== HYCC2, Hyccin 2, Homo sapiens ==

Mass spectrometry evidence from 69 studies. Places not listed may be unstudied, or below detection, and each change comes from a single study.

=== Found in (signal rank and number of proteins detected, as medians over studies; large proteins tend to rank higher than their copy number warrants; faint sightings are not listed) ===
  motor cortex | #1100 of 3000 (1 study)
  perirhinal cortex | #1400 of 4900 (1 study)
  temporal cortex | #1600 of 4800 (2 studies, 1400 to 1800)
  frontal cortex | #1700 of 5300 (2 studies, 1600 to 1800)
  prefrontal cortex | #2300 of 8500 (1 study)
  premotor cortex | #1500 of 3700 (1 study)
  cerebral cortex | #2000 of 5500 (5 studies, 880 to 2300)
  entorhinal cortex | #1900 of 4800 (1 study)
  occipital cortex | #1700 of 3800 (1 study)
  temporal lobe | #1700 of 3800 (1 study)
  iPSC-derived dopaminergic neurons | #2700 of 8800 (1 study)
  parietal cortex | #1800 of 3700 (1 study)
  brain | #2000 of 4700 (3 studies, 1800 to 2800)
  substantia nigra | #2100 of 5000 (2 studies, 1500 to 2700)
  cerebellum | #1800 of 3700 (5 studies, 1500 to 2100)
  CA1 region of hippocampus | #2200 of 5300 (1 study)
  hippocampus | #2000 of 4200 (3 studies, 1900 to 2800)
  white matter | #2900 of 6900 (1 study)
  OPM-2 cells | #3500 of 8100 (1 study)
  iPSC-derived macrophages | #4000 of 9100 (1 study)
  LP-1 cells | #4000 of 8100 (1 study)
  kidney tubulointerstitium | #4000 of 6800 (1 study)
  colon organoids | #4300 of 6800 (1 study)
  organotypic epidermis | #4400 of 6700 (1 study)
  pancreatic neuroendocrine neoplasm | #4600 of 7000 (1 study)
  BT-20 cells | #5000 of 8100 (1 study)
  skin organoid epidermis | #4700 of 7100 (1 study)
  MM.1S cells | #5000 of 7600 (2 studies, 4600 to 5400)
  K562 cells | #5100 of 7700 (2 studies, 4400 to 5800)
  placenta barrier model | #4900 of 7000 (1 study)
  HEK293T cells | #5200 of 7600 (1 study)
  Jurkat cells | #5300 of 7700 (1 study)
  CD4+ T cells | #5300 of 7700 (1 study)
  HEK293 cells | #6100 of 9800 (2 studies, 5800 to 6400)
  Merkel cell carcinoma xenograft tumor (Homo sapiens with Mus musculus) | #7000 of 11000 (1 study)
  MDA-MB-468 cells | #7400 of 11000 (1 study)

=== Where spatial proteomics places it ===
  plasma membrane | iNeurons

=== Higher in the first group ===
  10-week cortical organoids differentiated from human induced pluripotent stem cells vs human induced pluripotent stem cells (UCLiOO017-A-1 line); cortical organoids (IDMA medium) vs undifferentiated iPSCs: quantified only in IDMA organoid (n=3)
  10-week cortical organoids differentiated from human induced pluripotent stem cells vs human induced pluripotent stem cells (UCLiOO017-A-1 line); cortical organoids (BrainPhys medium) vs undifferentiated iPSCs: quantified only in BrainPhys organoid (n=3)
  human HEK293 cells; ATP5F1B knockout vs wild type: 1.6-fold (n=3)
  H9 human embryonic stem cells differentiating into induced neurons by NGN2 induction; day 1 vs day 0 of neuronal differentiation: 1.6-fold (n=2)
  H9 human embryonic stem cells differentiating into induced neurons by NGN2 induction; day 2 vs day 0 of neuronal differentiation: 2.1-fold (n=2)
  H9 human embryonic stem cells differentiating into induced neurons by NGN2 induction; day 4 vs day 0 of neuronal differentiation: 2.6-fold (n=2)
  H9 human embryonic stem cells differentiating into induced neurons by NGN2 induction; day 6 vs day 0 of neuronal differentiation: 2.6-fold (n=2); this study has 3 more such comparisons
  human iPSC-derived cells carrying doxycycline-inducible NGN2, cultured feeder-free; day 7 of neuronal induction vs undifferentiated iPSCs: quantified only in Day 7 neurons (n=3)
  human iPSC-derived cells carrying doxycycline-inducible NGN2, cultured feeder-free; day 14 of neuronal induction vs undifferentiated iPSCs: quantified only in Day 14 neurons (n=3)
  human KOLF2.1J iPSCs differentiated into neurons in culture; day 3 of neuronal differentiation vs undifferentiated iPSCs: quantified only in day 3 (n=5)
  human KOLF2.1J iPSCs differentiated into neurons in culture; day 7 of neuronal differentiation vs undifferentiated iPSCs: quantified only in day 7 (n=5)
  human KOLF2.1J iPSCs differentiated into neurons in culture; day 10 of neuronal differentiation vs undifferentiated iPSCs: quantified only in day 10 (n=5)
  human KOLF2.1J iPSCs differentiated into neurons in culture; day 14 of neuronal differentiation vs undifferentiated iPSCs: quantified only in day 14 (n=5); this study has 2 more such comparisons
  human jejunal enteroids derived from adult stem cells; apical-out suspension culture vs Matrigel culture, both in differentiation medium for 6 days: 3.5-fold (n=4)
  in vitro differentiated human SGBS adipocytes; rosiglitazone vs DMSO (8 days): 2-fold (n=3)
  PMA-differentiated human THP-1 macrophages; MVA infection (12 h) vs mock-infected (12 h): 1.4-fold (n=2)
  PMA-differentiated human THP-1 macrophages; MVA infection with cytosine arabinoside (12 h) vs mock-infected (12 h): 1.3-fold (n=2)
  laser-microdissected formalin-fixed post-mortem human brain tissue; MS chronic inactive lesion vs control white matter: 4.9-fold (n=3)

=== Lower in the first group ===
  brain tissue from human donors; c9+FTLD-TDP vs healthy control: 1.7-fold (n=10)
  frontal cortex tissue homogenates from human donors; cerebral amyloid angiopathy vs non-demented controls (Braak 0-3): 1.5-fold (n=5)
  human OMM2.5 uveal melanoma cells expressing Cas9 with a doxycycline-inducible CDS2 sgRNA; doxycycline-induced CDS2 knockout vs DMSO vehicle: 1.5-fold (n=3)
  human OPM2 multiple myeloma cells; 100 nM carfilzomib (4 h) vs DMSO: 2-fold (n=3)
  human OPM2 multiple myeloma cells; 3 nM carfilzomib (16 h) vs DMSO: 2-fold (n=3)
  in vitro differentiated human SGBS adipocytes; 10 µM TBBPA vs DMSO (8 days): quantified only in DMSO 8 days (n=4)
  laser-microdissected grey matter of temporal cortex from human post-mortem brain; semantic dementia vs non-demented controls: 1.5-fold (n=22)

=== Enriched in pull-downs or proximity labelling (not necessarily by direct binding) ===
  streptavidin pull-downs from human Flp-In T-REx HEK293 cells expressing BirA* fusion proteins, treated with tetracycline and biotin; EPHB6-BirA*-FLAG pull-down vs YFP-BirA*-FLAG control: quantified only in EPHB6 bait (n=3)
  streptavidin pull-downs of miniTurbo proximity labelling in human Flp-In T-REx 293 cells; LYN-miniTurbo pull-down vs GFP-miniTurbo, both DMSO: 3.6-fold (n=3)

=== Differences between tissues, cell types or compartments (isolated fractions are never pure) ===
  cortical brain tissue of healthy adult humans; isolated cerebral vessels vs bulk cortical tissue: 2.4-fold lower (n=4)
  extracellular vesicles from conditioned medium of human Jurkat cells; 100,000 g pellet vs 10,000 g pellet: 1.9-fold higher (n=3)
  laser-microdissected formalin-fixed post-mortem human brain tissue; white matter vs cortex in control brain: 2.5-fold lower (n=3)

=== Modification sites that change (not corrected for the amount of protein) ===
  S313 phosphorylation (Q8IXS8): human BL-2 Burkitt lymphoma cells; 30 min anti-IgM stimulation vs unstimulated, both with DMSO solvent: 2.8-fold higher (n=2)
  S321 phosphorylation (Q8IXS8): human RPE-1 retinal pigment epithelial cells; DYRK1A(WT)-SFB overexpression vs parental: 1.4-fold higher (n=4)
  S321 phosphorylation (Q8IXS8): human RPE-1 retinal pigment epithelial cells; kinase-dead DYRK1A(K188R)-SFB vs wild-type DYRK1A-SFB overexpression: 1.5-fold lower (n=4)
  S398 phosphorylation (Q8IXS8): human NCI-H358 lung cancer cells; MRTX1257 (24 h) vs DMSO: 1.3-fold higher (n=4)
  S398 phosphorylation (Q8IXS8): human NCI-H358 lung cancer cells; MRTX1257 (72 h) vs DMSO: 1.5-fold higher (n=4)
  S402 phosphorylation (Q8IXS8): human BL-2 Burkitt lymphoma cells; 30 min anti-IgM stimulation vs unstimulated, both with DMSO solvent: 2.6-fold higher (n=2)
  S416 phosphorylation (Q8IXS8): human BT-474 cells; 10% serum (10 min) vs untreated: 4-fold lower (n=4)
  S416 phosphorylation (Q8IXS8): human cardiac myocytes (HCM) in culture; 10% serum (10 min) vs untreated: 64-fold lower (n=4)
  S430 phosphorylation (Q8IXS8): human BL-2 Burkitt lymphoma cells; 30 min anti-IgM stimulation vs unstimulated, both with DMSO solvent: 2.4-fold higher (n=2)
  S430 phosphorylation (Q8IXS8): human cardiac myocytes (HCM) in culture; 10% serum (10 min) vs untreated: 2.2-fold higher (n=4)
  S430 phosphorylation (Q8IXS8): human DLD-1 cells; 10% serum (10 min) vs untreated: 1.6-fold higher (n=4)
  S430 phosphorylation (Q8IXS8): human MCF7 breast cancer cells; tamoxifen-resistant (TAMR) vs parental, both serum-starved and unstimulated: 3.3-fold higher (n=3)
  S430 phosphorylation (Q8IXS8): human OE19 oesophageal adenocarcinoma cells; lapatinib (24 h) vs DMSO: 1.7-fold higher (n=3)
  S430 phosphorylation (Q8IXS8): human RPE1 epithelial cells; DYRK1B-SFB overexpression (doxycycline, 36 h) vs DYRK1B control line: 1.6-fold higher (n=2)
  S430 phosphorylation (Q8IXS8): human RPE-1 retinal pigment epithelial cells; DYRK1A(WT)-SFB overexpression vs parental: 2.1-fold higher (n=4)
  S430 phosphorylation (Q8IXS8): human RPE-1 retinal pigment epithelial cells; kinase-dead DYRK1A(K188R)-SFB vs wild-type DYRK1A-SFB overexpression: 2.1-fold lower (n=4)
  S430 phosphorylation (Q8IXS8): human skin-derived mast cells cultured from skin; SCF (8 min) vs untreated: 3-fold higher (n=3)
  S430 phosphorylation (Q8IXS8): human skin-derived mast cells cultured from skin; SCF (30 min) vs untreated: 2.8-fold higher (n=3)
  S430 phosphorylation (Q8IXS8): human skin-derived mast cells cultured from foreskin tissue; SCF (8 min) vs untreated: 3-fold higher (n=3)
  S430 phosphorylation (Q8IXS8): human skin-derived mast cells cultured from foreskin tissue; SCF (30 min) vs untreated: 2.8-fold higher (n=3)
  S442 phosphorylation (Q8IXS8): human BT-474 cells; 10% serum (10 min) vs untreated: 1.9-fold lower (n=4)
  S444 phosphorylation (Q8IXS8): human BT-474 cells; 10% serum (10 min) vs untreated: 12-fold lower (n=4)
  S491 phosphorylation (Q8IXS8): human BL-2 Burkitt lymphoma cells; 30 min anti-IgM stimulation vs unstimulated, both with DMSO solvent: 1.4-fold higher (n=2)
  S491 phosphorylation (Q8IXS8): human HaCaT cells; 10% serum (10 min) vs untreated: 14-fold lower (n=4)
  S491 phosphorylation (Q8IXS8): human OE19 oesophageal adenocarcinoma cells; lapatinib (24 h) vs DMSO: 5.8-fold lower (n=3)
  S508 phosphorylation (Q8IXS8): human BL-2 Burkitt lymphoma cells; 30 min anti-IgM stimulation vs unstimulated, both with DMSO solvent: 3.1-fold higher (n=2)
  S508 phosphorylation (Q8IXS8): human BT-474 cells; 10% serum (10 min) vs untreated: 2.4-fold higher (n=4)
  S508 phosphorylation (Q8IXS8): human cardiac myocytes (HCM) in culture; 10% serum (10 min) vs untreated: 5.6-fold higher (n=4)
  S508 phosphorylation (Q8IXS8): human DLD-1 cells; 10% serum (10 min) vs untreated: 4.4-fold higher (n=4)
  S508 phosphorylation (Q8IXS8): human ML-1 cells; 10% serum (10 min) vs untreated: 7.8-fold higher (n=4)
  S508 phosphorylation (Q8IXS8): human PANC-1 pancreatic carcinoma cells; vvDD-IL2 vaccinia virus infection vs mock: 1.5-fold higher (n=4)
  S508 phosphorylation (Q8IXS8): human skin-derived mast cells cultured from skin; SCF (8 min) vs untreated: quantified only in SCF 8 min (n=3)
  S508 phosphorylation (Q8IXS8): human skin-derived mast cells cultured from skin; SCF (30 min) vs untreated: quantified only in SCF 30 min (n=3)
  S508 phosphorylation (Q8IXS8): human skin-derived mast cells cultured from foreskin tissue; SCF (8 min) vs untreated: quantified only in SCF 8 min (n=3)
  S508 phosphorylation (Q8IXS8): human skin-derived mast cells cultured from foreskin tissue; SCF (30 min) vs untreated: quantified only in SCF 30 min (n=3)
  S508 phosphorylation (Q8IXS8): human WM239a melanoma cells stably expressing BRAF V600E; trametinib (1 µM, 2 h) vs DMSO: 3.4-fold lower (n=4)
  S519 phosphorylation (Q8IXS8): human ML-1 cells; 10% serum (10 min) vs untreated: 5.6-fold lower (n=4)
  S521 phosphorylation (Q8IXS8): washed blood platelets from healthy adult volunteers; CRP-XL (10 µg/ml, 5 min) vs resting: 1.9-fold higher (n=5)
  S521 phosphorylation (Q8IXS8): human DLD-1 cells; 10% serum (10 min) vs untreated: 26-fold higher (n=4)
  S521 phosphorylation (Q8IXS8): human MIA PaCa-2 cells; 10% serum (10 min) vs untreated: 9.6-fold lower (n=4)
  T306 phosphorylation (Q8IXS8): human cardiac myocytes (HCM) in culture; 10% serum (10 min) vs untreated: 2.4-fold lower (n=4)
  T306 phosphorylation (Q8IXS8): human HaCaT cells; 10% serum (10 min) vs untreated: 1.9-fold lower (n=4)
  T306 phosphorylation (Q8IXS8): human PANC-1 pancreatic carcinoma cells; vvDD-IL2 vaccinia virus infection vs mock: 1.6-fold higher (n=4)
  T306 phosphorylation (Q8IXS8): human skin-derived mast cells cultured from skin; SCF (8 min) vs untreated: 3.6-fold lower (n=3)
  T306 phosphorylation (Q8IXS8): human skin-derived mast cells cultured from skin; SCF (30 min) vs untreated: 2.6-fold lower (n=3)
  T306 phosphorylation (Q8IXS8): human skin-derived mast cells cultured from foreskin tissue; SCF (8 min) vs untreated: 3.6-fold lower (n=3)
  T306 phosphorylation (Q8IXS8): human skin-derived mast cells cultured from foreskin tissue; SCF (30 min) vs untreated: 2.6-fold lower (n=3)